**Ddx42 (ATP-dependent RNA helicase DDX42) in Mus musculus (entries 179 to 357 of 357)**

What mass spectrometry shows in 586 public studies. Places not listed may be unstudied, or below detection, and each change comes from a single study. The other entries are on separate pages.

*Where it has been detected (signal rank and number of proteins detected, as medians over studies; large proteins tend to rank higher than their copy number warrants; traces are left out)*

- astrocytes	rank 2200 of 6800 (2 studies, 2100 to 2300)
- gastric epithelial cells	rank 1800 of 4400 (1 study)
- ileum	rank 2100 of 6100 (1 study)
- late 2-cell embryo	rank 2000 of 5200 (2 studies, 1500 to 2400)
- EpH4 cells	rank 1200 of 1800 (1 study)
- Hepa 1-6 cells	rank 2200 of 6100 (2 studies, 1800 to 2500)
- muscle	rank 1600 of 3500 (1 study)
- sublingual gland	rank 1700 of 3900 (1 study)
- distal colon	rank 2100 of 6000 (1 study)
- large intestine	rank 2400 of 7300 (1 study)
- midbrain	rank 2000 of 5100 (1 study)
- proximal colon	rank 2200 of 5900 (1 study)
- RAW264.7 cells (Mus musculus with Streptococcus suis)	rank 1500 of 2800 (1 study)
- forepaw	rank 1700 of 3500 (1 study)
- GT1-7 cells	rank 1800 of 4200 (1 study)
- cecal submucosal edema	rank 1300 of 2100 (1 study)
- macrophages	rank 2100 of 5500 (2 studies, 1500 to 2800)
- colon (Mus musculus with Citrobacter rodentium)	rank 2000 of 4700 (1 study)
- forearm bone	rank 2300 of 6400 (1 study)
- pelvis	rank 2300 of 6100 (1 study)
- MII oocytes	rank 2100 of 5200 (2 studies, 1400 to 2700)
- TtT/GF cells	rank 1300 of 2000 (1 study)
- frontal cortex	rank 2200 of 5400 (2 studies, 2000 to 2300)
- submandibular gland	rank 1800 of 3900 (1 study)
- small intestine epithelium	rank 1900 of 4200 (2 studies, 1600 to 2300)
- lung adenocarcinoma cells	rank 2200 of 5500 (1 study)
- back skin	rank 1800 of 3600 (1 study)
- stomach	rank 2600 of 7700 (3 studies, 2300 to 3200)
- hippocampus	rank 2100 of 5000 (23 studies, middle half 1900 to 2500)
- oocytes	rank 1800 of 3700 (3 studies, 1800 to 2300)
- Hoxb8-derived neutrophils	rank 1900 of 3900 (1 study)
- lens	rank 1700 of 3200 (1 study)
- cerebral cortex	rank 2100 of 5000 (11 studies, middle half 1400 to 2700)
- hippocampal neurons	rank 2600 of 7300 (2 studies, 2300 to 2900)
- cardiomyocytes	rank 2300 of 5800 (2 studies, 1500 to 3200)
- Paneth cells	rank 2100 of 4600 (1 study)
- brain	rank 2300 of 5800 (33 studies, middle half 1900 to 2600)
- hematopoietic progenitor cells	rank 2500 of 6600 (1 study)
- thoracic aorta	rank 2700 of 7900 (1 study)
- dorsal root ganglion	rank 2800 of 7900 (3 studies, 2700 to 3600)
- Paneth cells (Mus musculus with Salmonella enterica)	rank 2100 of 4600 (1 study)
- cultured microglia	rank 2700 of 7000 (1 study)
- granulosa cells	rank 1800 of 3200 (1 study)
- 3T3-L1 adipocytes	rank 1700 of 3000 (1 study)
- kidney	rank 2400 of 5800 (20 studies, middle half 2100 to 3100)
- splenic red pulp macrophages	rank 2600 of 6400 (1 study)
- cortical thymic epithelial cells	rank 1800 of 2900 (1 study)
- diaphragm	rank 2600 of 6100 (1 study)
- osteoclasts	rank 1900 of 3400 (1 study)
- gonadal adipose tissue	rank 2600 of 6400 (1 study)
- pericytes	rank 2300 of 5000 (1 study)
- late 1-cell embryo	rank 2400 of 5200 (2 studies, 1600 to 3200)
- pancreatic cancer cells	rank 2800 of 7100 (1 study)
- striatum	rank 2500 of 5700 (7 studies, 2100 to 3900)
- cultured hippocampal neurons	rank 2200 of 4400 (1 study)
- colon	rank 2300 of 4800 (7 studies, 1400 to 2600)
- adipose tissue	rank 2700 of 6500 (1 study)
- liver	rank 2500 of 5400 (59 studies, middle half 1900 to 2800)
- hypothalamus	rank 2700 of 6300 (5 studies, 2100 to 3100)
- reprogrammed hepatocytes	rank 2100 of 3800 (1 study)
- skeletal muscle	rank 2800 of 6500 (3 studies, 2500 to 3500)
- peritoneal macrophages	rank 2900 of 6800 (1 study)
- Hoxb8-derived macrophages	rank 2500 of 5100 (2 studies, 2400 to 2700)
- bone marrow-derived dendritic cells	rank 2000 of 3200 (1 study)
- intestinal epithelial cells	rank 3100 of 7300 (1 study)
- sciatic nerve	rank 3000 of 6700 (4 studies, 2900 to 3400)
- cortico-hippocampal neurons	rank 2300 of 3800 (1 study)
- nucleus accumbens	rank 2700 of 5400 (1 study)
- intestine	rank 3300 of 7600 (3 studies, 1400 to 3800)
- MIN6 cells	rank 2800 of 5600 (2 studies, 1600 to 4100)
- subcutaneous white adipose tissue	rank 3000 of 6100 (3 studies, 2700 to 3600)
- cecum	rank 2500 of 4200 (1 study)
- primary hepatocytes	rank 2700 of 4900 (2 studies, 2600 to 2800)
- heart left ventricle	rank 2800 of 5100 (2 studies, 2400 to 3200)
- soleus muscle	rank 2700 of 4600 (2 studies, 2300 to 3000)
- visceral adipose tissue	rank 3700 of 8700 (1 study)
- subcutaneous adipose tissue	rank 3700 of 8700 (1 study)
- kidney tubules	rank 3100 of 6100 (2 studies, 2900 to 3300)
- aorta	rank 2600 of 4400 (3 studies, 2400 to 2800)
- pancreas	rank 3600 of 7400 (2 studies, 3000 to 4200)
- calvarial osteoblasts	rank 2900 of 4800 (1 study)
- left ventricle	rank 2900 of 4900 (1 study)
- right ventricle	rank 3000 of 5100 (1 study)
- heart	rank 2900 of 4800 (10 studies, middle half 2100 to 3000)
- quadriceps muscle	rank 2700 of 4000 (1 study)
- right atrium	rank 3300 of 5500 (2 studies)
- gonadal white adipocytes	rank 4000 of 7600 (1 study)
- left atrium	rank 3300 of 5300 (2 studies, 3200 to 3400)
- brown adipose tissue	rank 3600 of 6000 (3 studies, 1600 to 3600)
- epididymal white adipose tissue	rank 4000 of 6200 (3 studies, 3000 to 5000)

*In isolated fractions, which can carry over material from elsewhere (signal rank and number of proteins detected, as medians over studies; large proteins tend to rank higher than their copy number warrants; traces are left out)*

- RAW264.7 cells, phagosomes	rank 160 of 2800 (1 study)
- embryonic stem cells, nuclear extract	rank 190 of 3200 (2 studies, 150 to 220)
- bone marrow-derived dendritic cells, phagosomes	rank 160 of 2300 (1 study)
- early differentiated embryonic stem cells, chromatin	rank 230 of 4200 (1 study)
- epiblast stem cells, chromatin	rank 370 of 4000 (1 study)
- embryonic stem cells, chromatin	rank 350 of 3200 (5 studies, 220 to 500)
- embryonic stem cells, nucleus	rank 540 of 4200 (3 studies, 410 to 680)
- C2C12 cells, nucleus	rank 670 of 5800 (1 study)
- embryonic fibroblasts, chromatin gradient fraction 4	rank 380 of 1900 (1 study)
- retina outer nuclear layer, outer nuclear layer	rank 520 of 3200 (1 study)
- embryonic stem cells, cytosol	rank 540 of 3300 (1 study)
- brain, pericentric heterochromatin	rank 510 of 2800 (1 study)
- pachytene/diplotene/diakinesis spermatocytes, chromatin	rank 450 of 2000 (1 study)
- mesothelial cells, membranes	rank 610 of 3700 (1 study)
- brain, nucleus	rank 630 of 3100 (1 study)
- embryonic fibroblasts, chromatin gradient fraction 2	rank 520 of 1900 (1 study)
- pluripotent stem cells, chromatin	rank 900 of 5600 (1 study)
- cortical cultures, culture medium (Mus musculus with Human alphaherpesvirus 1)	rank 620 of 2600 (1 study)
- small intestinal epithelial cells, membranes	rank 1000 of 6400 (1 study)
- iKras PDAC cells, RNA-bound proteins (OOPS interface)	rank 660 of 2600 (1 study)
- cortical cultures, culture medium	rank 680 of 2500 (1 study)
- liver, nucleus	rank 780 of 2800 (1 study)
- bone marrow, cytoplasm	rank 1300 of 7300 (1 study)
- MH-S cells, extracellular vesicles	rank 1000 of 4300 (1 study)
- small intestinal epithelial cells, cytosol	rank 1200 of 4900 (1 study)
- liver, post-nuclear supernatant	rank 1000 of 3800 (1 study)
- cerebral cortex, cytosol	rank 1500 of 8200 (1 study)
- hepatic stellate cells, membranes	rank 1100 of 3900 (1 study)
- stem cells, chromatin	rank 1100 of 4300 (1 study)
- hippocampus, cytosol	rank 1500 of 7800 (1 study)
- retina, membranes	rank 1200 of 4200 (1 study)
- liver, nuclear extract	rank 1700 of 6500 (1 study)
- heart left ventricle, soluble fraction	rank 1600 of 5500 (1 study)
- bone marrow, membranes	rank 2200 of 8500 (1 study)
- brain microvessels, microvascular fragments	rank 2700 of 9100 (1 study)

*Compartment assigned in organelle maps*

- nucleus, non-chromatin	E14TG2a cells
- nucleus	RAW264.7 cells
- cytoplasm	liver

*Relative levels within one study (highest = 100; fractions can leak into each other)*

- thymus 100, spleen 97, kidney 73, lung 47
- blastocyst 100, morula 61, MII oocytes 52, 8-cell embryo 48, down to late 1-cell embryo 44
- microglia 100, BV-2 cells 32, cultured microglia 21
- bone marrow 100, spleen 93, small intestine 80, liver 79, down to heart 48
- fractions of neural stem cells: nucleus 100, whole 31, cytosol 16
- fractions of 4T1 cells: large extracellular vesicles 100, blebbisomes 71, 2800 g pellet 64, small extracellular vesicles 43, down to motile vesicles 40

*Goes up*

- blastocyst vs full-grown oocyte, in blastocysts from C57BL/6J female x PWK/PhJ male mice, cultured in vitro from 8-cell embryos vs full-grown oocytes of C57BL/6J female mice: 3.8-fold (n=2)
- Ndufs4 knockout vs non-targeting control, in allograft tumors of mouse melanoma cells grown in C57BL/6 mice: 1.3-fold (n=4)
- 4F mini-oocytes (day 21) vs in vivo fully grown oocytes, in oocyte-like cells (mini-oocytes) induced in culture from mouse embryonic stem cells vs fully grown oocytes collected from ovaries of mice: 4.3-fold (n=3)
- 8F mini-oocytes (day 21) vs in vivo fully grown oocytes, in oocyte-like cells (mini-oocytes) induced in culture from mouse embryonic stem cells vs fully grown oocytes collected from ovaries of mice: 3-fold (n=3)
- 24 h 2D culture of primary hepatocytes vs whole liver, in primary hepatocytes isolated from liver of adult male C57BL/6NTac mice and 2D-cultured vs liver of adult male C57BL/6NTac mice: 6.8-fold (n=8)
- zygotene vs leptotene spermatocytes, in sorted male germ cells from mouse testis: 1.7-fold (n=3)

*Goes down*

- Compound 27 Elovl1 inhibitor (7 days) vs vehicle, in membrane fraction of bone marrow cells from INR leukemic mice co-cultured with bone marrow endothelial cells: 2.2-fold (n=3)
- 4 weeks vs 1 week of age, in brain of C57BL/6J mice: 1.5-fold (n=9)
- DSS colitis day 80 vs healthy, in decellularized extracellular matrix of colon from mice: 3.4-fold (n=5)
- day 4 neutrophils vs day 0 progenitors, control cells, in neutrophils differentiated from mouse Hoxb8 cells for 4 days vs mouse Hoxb8 cell-derived progenitors, before differentiation: 1.8-fold (n=3)
- differentiated enterocyte-like state (Wnt inhibition with IWP-2) vs crypt-like state (Wnt stimulation with CHIR99021), in mini-gut organoids grown from mouse Lgr5+ intestinal stem cells in Matrigel: 1.6-fold (n=3)
- differentiated (Wnt inhibition, IWP-2) vs crypt-like (Wnt stimulation, CHIR99021), in mini-gut organoids grown in Matrigel from mouse Lgr5+ intestinal stem cells: 1.6-fold (n=3)
- 4 weeks vs 1 week of age, in kidney of C57BL/6J mice: 1.6-fold (n=10)
- valinomycin vs vehicle, in mouse NIH-3T3 fibroblasts: 4.3-fold (n=3)
- postnatal day 15 vs day 10, in oocytes isolated from mouse ovaries: 2.8-fold (n=6)
- beta-cell Vps41 knockout vs floxed control, in pancreatic islets of female mice: 1.6-fold (n=3)
- IFN-γ activation vs resting, in phagosomes isolated from RAW264.7 mouse macrophages: 3.2-fold (n=3)
- NHWD870 (4 mg/kg, 3 weeks) vs untreated, in testis of six-week-old male C57 mice: 1.3-fold (n=3)

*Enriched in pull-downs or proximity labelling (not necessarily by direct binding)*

- anti-EZH2 pull-down vs IgG control, in immunoprecipitates from the cytoplasmic fraction of mouse B16 melanoma cells: quantified only in EZH2 IP (n=3)
- EdU pulse-chase (2 h) vs DMSO control with 2 h chase, in streptavidin pull-downs of EdU-labelled DNA-bound proteins from murine polyomavirus-infected C57 mouse embryonic fibroblasts: 9.2-fold (n=5)
- EU-labelled vs no-EU control, 0 h of NANOG degradation, in EU-RNA click-chemistry pull-downs from mouse embryonic stem cells: 2.1-fold (n=3)
- mTurbo-RBM7 (10 min biotin) vs untagged cells (10 min biotin), in streptavidin pull-downs from mouse embryonic stem cells: quantified only in RBM7 10 min (n=3)
- biotin-labelled p300 proximity pull-down vs no-biotin control, in streptavidin pull-downs from mouse gastruloids expressing a p300 proximity-labelling fusion: 3-fold (n=3)
- HRP-coated E. coli phagosome labeling vs unlabeled E. coli control, in phagosome lumen proximity-labeling pull-downs from immortalized mouse bone marrow-derived macrophages: 2.2-fold (n=3)
- TRF2 ChIP vs IgG ChIP, in ChIP pull-downs of crosslinked chromatin from mouse liver: quantified only in TRF2 ChIP (n=4)
- BIN1 isoform 1-TurboID vs cytosolic TurboID proximity labeling, in streptavidin pull-downs of TurboID-biotinylated proteins from mouse N2a neuroblastoma cells stably expressing TurboID, labelled with 50 µM biotin for 30 min: 2.2-fold (n=3)
- Hic-5-BirA* pull-down vs BirA* empty vector pull-down, in streptavidin pull-downs of nuclear fractions from mouse squamous cell carcinoma cells expressing FAK: quantified only in Hic-5-BirA* (n=3)

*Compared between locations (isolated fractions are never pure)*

- MoVes vs large EVs, in extracellular vesicles from mouse 4T1 breast cancer cells: 2.9-fold lower (n=3)
- GFP-positive interneurons vs GFP-negative cells, both sham, in Mus musculus: 1.8-fold lower (n=6)
- dentate gyrus granule cells vs CA pyramidal cells, in Mus musculus: 1.7-fold higher (n=2)
- dorsal spinal cord vs dorsal root ganglia, in Mus musculus: 1.7-fold lower (n=6)
- kidney vs liver, ZT4, in Mus musculus nuclear extract: 1.8-fold lower (n=3)
- kidney vs liver, ZT7, in Mus musculus nuclear extract: 1.5-fold lower (n=3)
- lung vs kidney, in Mus musculus: 1.8-fold lower (n=3)
- lung vs liver, ZT7, in Mus musculus nuclear extract: 1.9-fold lower (n=3)
- nucleus vs whole cell input, in mouse neural stem cells: 3.2-fold higher (n=4)
- nucleus vs cytosol, in mouse neural stem cells: 6-fold higher (n=4)
- outer nuclear layer vs photoreceptor segments, in control mice, in Mus musculus: 17-fold higher (n=6)
- TIS vs parental cell lysate, in Mus musculus T-cell blasts: 3.5-fold lower (n=3)
- exosomes vs parental cell lysate, in Mus musculus T-cell blasts: 5.8-fold lower (n=3)
- exosomes vs parental cell lysate, in Mus musculus T-cell blasts: 2.9-fold lower (n=3)

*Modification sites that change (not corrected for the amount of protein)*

- S111 phosphorylation (Q810A7): EPO vs untreated, wild-type JAK2, in mouse Ba/F3 pro-B cells expressing JAK2: 2.3-fold higher (n=4)
- S185 phosphorylation (Q810A7): JAK2 V617F vs wild-type JAK2, both untreated, in mouse Ba/F3 pro-B cells expressing JAK2: 1.9-fold higher (n=4)
- S185 phosphorylation (Q810A7): 32 °C vs 37 °C, both in 350 mOsm/l medium, in quiescent primary lung fibroblasts from mice, grown to confluence in culture: 1.4-fold higher (n=2)
- S752 phosphorylation (Q810A7): 32 °C vs 37 °C, both in 350 mOsm/l medium, in quiescent primary lung fibroblasts from mice, grown to confluence in culture: 1.4-fold higher (n=2)